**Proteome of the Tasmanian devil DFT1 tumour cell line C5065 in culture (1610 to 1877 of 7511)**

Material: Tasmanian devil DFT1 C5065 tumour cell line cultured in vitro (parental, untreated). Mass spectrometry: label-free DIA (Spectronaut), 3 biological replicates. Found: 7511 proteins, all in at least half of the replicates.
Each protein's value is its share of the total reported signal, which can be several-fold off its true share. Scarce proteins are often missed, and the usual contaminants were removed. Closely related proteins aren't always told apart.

| rank | gene name | description | share (ppm) |
| --- | --- | --- | --- |
| 1610 | ATP5PF | ATP synthase-coupling factor 6, mitochondrial | 74 |
| 1611 | TMEM65 | Transmembrane protein 65 | 74 |
| 1612 | PPP1R8 | Protein phosphatase 1 regulatory subunit 8 | 74 |
| 1613 | LAMTOR2 | Late endosomal/lysosomal adaptor, MAPK and MTOR activator 2 | 74 |
| 1614 | POLR1C | DNA-directed RNA polymerases I and III subunit RPAC1 | 74 |
| 1615 | PRPF4 | Pre-mRNA processing factor 4 | 74 |
| 1616 | CDIPT | CDP-diacylglycerol--inositol 3-phosphatidyltransferase | 74 |
| 1617 | NUP160 | Nucleoporin 160 | 73 |
| 1618 | CRTAP | Cartilage associated protein | 73 |
| 1619 | TM9SF2 | Transmembrane 9 superfamily member | 73 |
| 1620 | NIFK | Nucleolar protein interacting with the FHA domain of MKI67 | 73 |
| 1621 | OCIAD1 | OCIA domain-containing protein 1 | 73 |
| 1622 | USP47 | Ubiquitin carboxyl-terminal hydrolase 47 | 73 |
| 1623 | MTAP | S-methyl-5'-thioadenosine phosphorylase | 73 |
| 1624 | PRPSAP2 | Ribose-phosphate pyrophosphokinase N-terminal domain-containing protein | 73 |
| 1625 | ATXN2L | Ataxin 2 like | 73 |
| 1626 | TRMT10C | tRNA methyltransferase 10 homolog C | 73 |
| 1627 | MRPS5 | S5 DRBM domain-containing protein | 73 |
| 1628 | RABGGTA | Geranylgeranyl transferase type-2 subunit alpha | 73 |
| 1629 | MRPS28 | Mitochondrial ribosomal protein S28 | 73 |
| 1630 | TAX1BP3 | PDZ domain-containing protein | 73 |
| 1631 | MTREX | Mtr4 exosome RNA helicase | 73 |
| 1632 | GFUS | GDP-L-fucose synthase | 73 |
| 1633 | NPEPL1 | Aminopeptidase like 1 | 72 |
| 1634 | HDHD2 | Haloacid dehalogenase like hydrolase domain containing 2 | 72 |
| 1635 | PYGM | Alpha-1,4 glucan phosphorylase | 72 |
| 1636 | ACIN1 | Apoptotic chromatin condensation inducer 1 | 72 |
| 1637 | FLAD1 | FAD synthase | 72 |
| 1638 | MMP14 | Matrix metalloproteinase-14 | 72 |
| 1639 | FAF2 | Fas associated factor family member 2 | 72 |
| 1640 | ANO10 | Anoctamin | 72 |
| 1641 | CTNNBL1 | Catenin beta like 1 | 72 |
| 1642 | HINT1 | HIT domain-containing protein | 72 |
| 1643 | THOC6 | THO complex 6 | 72 |
| 1644 | MAN2B1 | Alpha-mannosidase | 72 |
| 1645 | MOB4 | MOB family member 4, phocein | 72 |
| 1646 | FKBP5 | peptidylprolyl isomerase | 71 |
| 1647 | CAV1 | Caveolin | 71 |
| 1648 | UBR4 | Ubiquitin protein ligase E3 component n-recognin 4 | 71 |
| 1649 | CYTB | Cytochrome b | 71 |
| 1650 | UGP2 | UTP--glucose-1-phosphate uridylyltransferase | 71 |
| 1651 | MTMR8 | phosphatidylinositol-3-phosphatase | 71 |
| 1652 | CDK5RAP3 | CDK5 regulatory subunit associated protein 3 | 71 |
| 1653 | GOLGA4 | Golgin A4 | 71 |
| 1654 | ATP23 | Mitochondrial inner membrane protease ATP23 | 71 |
| 1655 | ELMO2 | ELMO domain-containing protein | 71 |
| 1656 | TPT1 | TCTP domain-containing protein | 71 |
| 1657 | NCKAP1 | NCK associated protein 1 | 71 |
| 1658 | ABCB7 | ATP binding cassette subfamily B member 7 | 71 |
| 1659 | PPM1F | Protein phosphatase, Mg2+/Mn2+ dependent 1F | 71 |
| 1660 | GNB4 | G protein subunit beta 4 | 71 |
| 1661 | DCTPP1 | dCTP pyrophosphatase 1 | 71 |
| 1662 | NFS1 | cysteine desulfurase | 71 |
| 1663 | CLIC5 | Chloride intracellular channel protein | 71 |
| 1664 | CSNK2A2 | Casein kinase 2 alpha 2 | 71 |
| 1665 | NAGLU | N-acetyl-alpha-glucosaminidase | 71 |
| 1666 | CMSS1 | Cms1 ribosomal small subunit homolog | 70 |
| 1667 | DERPC | DERPC proline and glycine rich nuclear protein | 70 |
| 1668 | CUL5 | Cullin 5 | 70 |
| 1669 | MMS19 | MMS19 nucleotide excision repair protein | 70 |
| 1670 | MAOA | Amine oxidase | 70 |
| 1671 | CREG1 | Cellular repressor of E1A stimulated genes 1 | 70 |
| 1672 | COX7A2 | Cytochrome c oxidase subunit 7A2 | 70 |
| 1673 | RBM41 | RRM domain-containing protein | 70 |
| 1674 | LOC100935350 | RNase H type-1 domain-containing protein | 70 |
| 1675 | LOC100929393 | DJ-1/PfpI domain-containing protein | 70 |
| 1676 | HEXB | Beta-hexosaminidase | 70 |
| 1677 | GOSR2 | Golgi SNAP receptor complex member 2 | 70 |
| 1678 | SRC | Tyrosine-protein kinase | 70 |
| 1679 | NDUFA13 | NADH dehydrogenase [ubiquinone] 1 alpha subcomplex subunit 13 | 70 |
| 1680 | CAST | Calpastatin | 70 |
| 1681 | PLOD2 | procollagen-lysine 5-dioxygenase | 70 |
| 1682 | GLRX5 | Glutaredoxin 5 | 70 |
| 1683 | UBQLN1 | Ubiquilin 1 | 70 |
| 1684 | DHX29 | ATP-dependent RNA helicase DHX29 | 70 |
| 1685 | GMFB | Glia maturation factor | 70 |
| 1686 | UBLCP1 | Ubiquitin-like domain-containing CTD phosphatase 1 | 70 |
| 1687 | A0A7N4NZK2 | Dystonin | 70 |
| 1688 | GALNS | N-acetylgalactosamine-6-sulfatase | 70 |
| 1689 | LOC100925942 | Serpin domain-containing protein | 69 |
| 1690 | MCM5 | DNA replication licensing factor MCM5 | 69 |
| 1691 | HS2ST1 | Heparan sulfate 2-O-sulfotransferase 1 | 69 |
| 1692 | AK4 | Adenylate kinase 4, mitochondrial | 69 |
| 1693 | EFL1 | Tr-type G domain-containing protein | 69 |
| 1694 | TOM1 | Target of myb1 membrane trafficking protein | 69 |
| 1695 | EMD | LEM domain-containing protein | 69 |
| 1696 | ARF6 | ADP-ribosylation factor 6 | 69 |
| 1697 | NOP2 | SAM-dependent MTase RsmB/NOP-type domain-containing protein | 69 |
| 1698 | CBX1 | Chromobox 1 | 69 |
| 1699 | TMX2 | Thioredoxin-related transmembrane protein 2 | 69 |
| 1700 | NOL6 | Nucleolar protein 6 | 69 |
| 1701 | ATP6V1F | V-type proton ATPase subunit F | 69 |
| 1702 | UBE2L3 | UBC core domain-containing protein | 69 |
| 1703 | NEMP1 | Nuclear envelope integral membrane protein 1 | 69 |
| 1704 | PRR3 | C3H1-type domain-containing protein | 68 |
| 1705 | DUT | Deoxyuridine 5'-triphosphate nucleotidohydrolase | 68 |
| 1706 | CLPP | ATP-dependent Clp protease proteolytic subunit | 68 |
| 1707 | SRSF11 | Serine and arginine rich splicing factor 11 | 68 |
| 1708 | SAR1A | Secretion associated Ras related GTPase 1A | 68 |
| 1709 | APEH | Acylamino-acid-releasing enzyme | 68 |
| 1710 | SBDS | Ribosome maturation protein SBDS | 68 |
| 1711 | GNAI3 | G protein subunit alpha i3 | 68 |
| 1712 | CBFB | Core-binding factor subunit beta | 68 |
| 1713 | MTHFD2 | methenyltetrahydrofolate cyclohydrolase | 68 |
| 1714 | NDUFA2 | NADH dehydrogenase [ubiquinone] 1 alpha subcomplex subunit 2 | 68 |
| 1715 | ACSL1 | Long-chain-fatty-acid--CoA ligase | 68 |
| 1716 | TBRG4 | RAP domain-containing protein | 68 |
| 1717 | SYNJ2BP | PDZ domain-containing protein | 68 |
| 1718 | LETM1 | Mitochondrial proton/calcium exchanger protein | 68 |
| 1719 | TMX3 | Thioredoxin related transmembrane protein 3 | 68 |
| 1720 | ADSS | Adenylosuccinate synthetase isozyme 2 | 68 |
| 1721 | TNPO2 | Transportin 2 | 67 |
| 1722 | GFPT1 | glutamine--fructose-6-phosphate transaminase (isomerizing) | 67 |
| 1723 | MAP2K1 | Mitogen-activated protein kinase kinase 1 | 67 |
| 1724 | LSM2 | U6 snRNA-associated Sm-like protein LSm2 | 67 |
| 1725 | UQCR10 | Complex III subunit 9 | 67 |
| 1726 | TRUB1 | tRNA pseudouridine(55) synthase | 67 |
| 1727 | LEMD2 | Man1/Src1 C-terminal domain-containing protein | 67 |
| 1728 | SLC7A6OS | Probable RNA polymerase II nuclear localization protein SLC7A6OS | 67 |
| 1729 | PDK1 | Protein-serine/threonine kinase | 67 |
| 1730 | TBC1D22A | Rab-GAP TBC domain-containing protein | 67 |
| 1731 | GLMP | Glycosylated lysosomal membrane protein | 67 |
| 1732 | STAU1 | Staufen double-stranded RNA binding protein 1 | 67 |
| 1733 | TOMM22 | Mitochondrial import receptor subunit TOM22 homolog | 67 |
| 1734 | WDR91 | WD repeat-containing protein 91 | 67 |
| 1735 | CCDC124 | Coiled-coil domain containing 124 | 67 |
| 1736 | COPS8 | COP9 signalosome complex subunit 8 | 67 |
| 1737 | BOP1 | Ribosome biogenesis protein BOP1 | 67 |
| 1738 | BRIX1 | Ribosome biogenesis protein BRX1 homolog | 67 |
| 1739 | FN3KRP | protein-ribulosamine 3-kinase | 67 |
| 1740 | GNAO1 | G protein subunit alpha o1 | 66 |
| 1741 | SLC27A1 | Solute carrier family 27 member 1 | 66 |
| 1742 | MCCC2 | methylcrotonoyl-CoA carboxylase | 66 |
| 1743 | MTA3 | Metastasis associated 1 family member 3 | 66 |
| 1744 | COL5A2 | Collagen type V alpha 2 chain | 66 |
| 1745 | KTN1 | Kinectin 1 | 66 |
| 1746 | HSPA14 | Heat shock protein family A (Hsp70) member 14 | 66 |
| 1747 | LOC100926599 | RNA binding motif protein 4B | 66 |
| 1748 | EIF2B5 | eIF-2B GDP-GTP exchange factor subunit epsilon | 66 |
| 1749 | FAM98B | Family with sequence similarity 98 member B | 66 |
| 1750 | ATP6V1E1 | ATPase H+ transporting V1 subunit E1 | 66 |
| 1751 | CHERP | Calcium homeostasis endoplasmic reticulum protein | 66 |
| 1752 | ARL14EP | ADP ribosylation factor like GTPase 14 effector protein | 66 |
| 1753 | PSMF1 | Proteasome inhibitor PI31 subunit | 66 |
| 1754 | RNASEH2A | Ribonuclease | 66 |
| 1755 | EXOC2 | Exocyst complex component 2 | 66 |
| 1756 | TLE1 | TLE family member 1, transcriptional corepressor | 66 |
| 1757 | NR4A1 | Nuclear receptor subfamily 4 group A member 1 | 66 |
| 1758 | STK3 | non-specific serine/threonine protein kinase | 66 |
| 1759 | POFUT2 | GDP-fucose protein O-fucosyltransferase 2 | 66 |
| 1760 | NCSTN | Nicastrin | 66 |
| 1761 | AAMP | Anaphase-promoting complex subunit 4-like WD40 domain-containing protein | 66 |
| 1762 | IDI1 | isopentenyl-diphosphate Delta-isomerase | 66 |
| 1763 | ABCF2 | ATP binding cassette subfamily F member 2 | 66 |
| 1764 | UFSP2 | UFM1 specific peptidase 2 | 66 |
| 1765 | PDXK | Pyridoxal kinase | 66 |
| 1766 | STARD5 | StAR related lipid transfer domain containing 5 | 66 |
| 1767 | HMOX2 | heme oxygenase (biliverdin-producing) | 66 |
| 1768 | PPP2R1B | Protein phosphatase 2 scaffold subunit Abeta | 65 |
| 1769 | COX2 | Cytochrome c oxidase subunit 2 | 65 |
| 1770 | PTCD3 | Small ribosomal subunit protein mS39 | 65 |
| 1771 | SMU1 | WD40 repeat-containing protein SMU1 | 65 |
| 1772 | CHID1 | GH18 domain-containing protein | 65 |
| 1773 | NUP107 | Nuclear pore complex protein | 65 |
| 1774 | IPO9 | Importin 9 | 65 |
| 1775 | ELAVL4 | ELAV-like protein | 65 |
| 1776 | APPL1 | Adaptor protein, phosphotyrosine interacting with PH domain and leucine zipper 1 | 65 |
| 1777 | VKORC1L1 | vitamin-K-epoxide reductase (warfarin-sensitive) | 65 |
| 1778 | STRN3 | Striatin 3 | 65 |
| 1779 | G3VII5 | Grh/CP2 DB domain-containing protein | 65 |
| 1780 | PPWD1 | Peptidylprolyl isomerase domain and WD repeat containing 1 | 65 |
| 1781 | IK | IK cytokine | 65 |
| 1782 | DKC1 | Uncharacterized protein | 65 |
| 1783 | SNX1 | Sorting nexin 1 | 65 |
| 1784 | ABHD10 | Abhydrolase domain containing 10, depalmitoylase | 65 |
| 1785 | TARS2 | threonine--tRNA ligase | 65 |
| 1786 | ARHGEF1 | Rho guanine nucleotide exchange factor 1 | 65 |
| 1787 | SRRM1 | Serine and arginine repetitive matrix 1 | 65 |
| 1788 | MTCH2 | Mitochondrial carrier 2 | 65 |
| 1789 | PRKAR2A | Protein kinase cAMP-dependent type II regulatory subunit alpha | 65 |
| 1790 | COA3 | Cytochrome c oxidase assembly factor 3 | 65 |
| 1791 | HEATR1 | HEAT repeat-containing protein 1 | 65 |
| 1792 | LOC100926778 | Acyl-coenzyme A oxidase | 64 |
| 1793 | SYVN1 | RING-type domain-containing protein | 64 |
| 1794 | SEMA3B | Semaphorin 3B | 64 |
| 1795 | PPP6C | Serine/threonine-protein phosphatase | 64 |
| 1796 | KPNA3 | Importin subunit alpha | 64 |
| 1797 | ECHDC2 | Enoyl-CoA hydratase domain containing 2 | 64 |
| 1798 | ENY2 | Transcription and mRNA export factor ENY2 | 64 |
| 1799 | MIX23 | Protein MIX23 | 64 |
| 1800 | TCOF1 | LisH domain-containing protein | 64 |
| 1801 | STXBP1 | Syntaxin binding protein 1 | 64 |
| 1802 | POLR2A | DNA-directed RNA polymerase subunit | 64 |
| 1803 | UQCRQ | Cytochrome b-c1 complex subunit 8 | 64 |
| 1804 | DDAH1 | dimethylargininase | 64 |
| 1805 | AGA | Aspartylglucosaminidase | 64 |
| 1806 | NUP54 | Nucleoporin 54 | 64 |
| 1807 | IQGAP3 | IQ motif containing GTPase activating protein 3 | 64 |
| 1808 | KRR1 | KRR1 small subunit processome component | 64 |
| 1809 | SNTB2 | Syntrophin beta 2 | 64 |
| 1810 | HGS | Hepatocyte growth factor-regulated tyrosine kinase substrate | 63 |
| 1811 | VAT1L | Enoyl reductase (ER) domain-containing protein | 63 |
| 1812 | GNL3 | G domain-containing protein | 63 |
| 1813 | SNX6 | Sorting nexin | 63 |
| 1814 | WASHC4 | WASH complex subunit 4 | 63 |
| 1815 | PDHX | Dihydrolipoamide acetyltransferase component of pyruvate dehydrogenase complex | 63 |
| 1816 | GTF2A1 | General transcription factor IIA subunit 1 | 63 |
| 1817 | UBE2K | E2 ubiquitin-conjugating enzyme | 63 |
| 1818 | UPF2 | UPF2 regulator of nonsense mediated mRNA decay | 63 |
| 1819 | A0A7N4PH42 | V-SNARE coiled-coil homology domain-containing protein | 63 |
| 1820 | PITPNB | Phosphatidylinositol transfer protein beta | 63 |
| 1821 | EIF3I | Eukaryotic translation initiation factor 3 subunit I | 63 |
| 1822 | FAF1 | Fas associated factor 1 | 63 |
| 1823 | XPO7 | Exportin 7 | 63 |
| 1824 | PYCR2 | Pyrroline-5-carboxylate reductase | 63 |
| 1825 | SUPT5H | Transcription elongation factor SPT5 | 63 |
| 1826 | USP9X | ubiquitinyl hydrolase 1 | 63 |
| 1827 | UCHL5 | Ubiquitin carboxyl-terminal hydrolase | 63 |
| 1828 | ERH | Enhancer of rudimentary homolog | 63 |
| 1829 | CNN3 | Calponin | 62 |
| 1830 | NT5DC3 | 5'-nucleotidase domain containing 3 | 62 |
| 1831 | NUP214 | Nucleoporin 214 | 62 |
| 1832 | EFHD1 | EF-hand domain-containing protein | 62 |
| 1833 | NLN | Neurolysin | 62 |
| 1834 | ALDH5A1 | Succinate-semialdehyde dehydrogenase | 62 |
| 1835 | CDK9 | Cyclin dependent kinase 9 | 62 |
| 1836 | MTPAP | Mitochondrial poly(A) polymerase | 62 |
| 1837 | WRNIP1 | UBZ4-type domain-containing protein | 62 |
| 1838 | FBXL12 | F-box domain-containing protein | 62 |
| 1839 | PTPN9 | Protein tyrosine phosphatase non-receptor type 9 | 62 |
| 1840 | TXN2 | Thioredoxin domain-containing protein | 62 |
| 1841 | COL11A1 | Collagen type XI alpha 1 chain | 62 |
| 1842 | SON | SON DNA and RNA binding protein | 62 |
| 1843 | VLDLR | Very low density lipoprotein receptor | 62 |
| 1844 | ESYT2 | Extended synaptotagmin 2 | 61 |
| 1845 | G3VSY9 | RAB6B, member RAS oncogene family | 61 |
| 1846 | CTSA | Carboxypeptidase | 61 |
| 1847 | WDR77 | WD repeat domain 77 | 61 |
| 1848 | SCRIB | Scribble planar cell polarity protein | 61 |
| 1849 | ATP6AP1 | ATPase H+ transporting accessory protein 1 | 61 |
| 1850 | SLC27A4 | Solute carrier family 27 member 4 | 61 |
| 1851 | DOCK5 | Dedicator of cytokinesis 5 | 61 |
| 1852 | PGS1 | CDP-diacylglycerol--glycerol-3-phosphate 3-phosphatidyltransferase | 61 |
| 1853 | ENPP5 | Ectonucleotide pyrophosphatase/phosphodiesterase family member 5 | 61 |
| 1854 | OSBPL2 | Oxysterol-binding protein | 61 |
| 1855 | NAB2 | NGFI-A binding protein 2 | 61 |
| 1856 | EBNA1BP2 | EBNA1 binding protein 2 | 61 |
| 1857 | LOC100924913 | Holocytochrome c-type synthase | 61 |
| 1858 | NFIA | Nuclear factor 1 | 61 |
| 1859 | ILVBL | 2-hydroxyacyl-CoA lyase 2 | 61 |
| 1860 | A0A7N4PY62 | RING-type E3 ubiquitin transferase | 61 |
| 1861 | CCDC158 | Coiled-coil domain containing 158 | 61 |
| 1862 | CPSF1 | Cleavage and polyadenylation specific factor 1 | 61 |
| 1863 | SMARCE1 | SWI/SNF related, matrix associated, actin dependent regulator of chromatin, subfamily e, member 1 | 61 |
| 1864 | FKBP15 | peptidylprolyl isomerase | 61 |
| 1865 | CTHRC1 | Collagen triple helix repeat containing 1 | 61 |
| 1866 | EHD4 | EH domain containing 4 | 61 |
| 1867 | CLASP1 | Cytoplasmic linker associated protein 1 | 60 |
| 1868 | PSME2 | Proteasome activator subunit 2 | 60 |
| 1869 | ATP1B1 | Sodium/potassium-transporting ATPase subunit beta | 60 |
| 1870 | GTPBP3 | GTP binding protein 3, mitochondrial | 60 |
| 1871 | NDUFA5 | NADH dehydrogenase [ubiquinone] 1 alpha subcomplex subunit 5 | 60 |
| 1872 | BYSL | Bystin like | 60 |
| 1873 | RCL1 | RNA terminal phosphate cyclase like 1 | 60 |
| 1874 | HOOK1 | Hook microtubule tethering protein 1 | 60 |
| 1875 | SELENOF | Selenoprotein F | 60 |
| 1876 | BPNT1 | 3'(2'), 5'-bisphosphate nucleotidase 1 | 60 |
| 1877 | ZBTB8OS | Protein archease | 60 |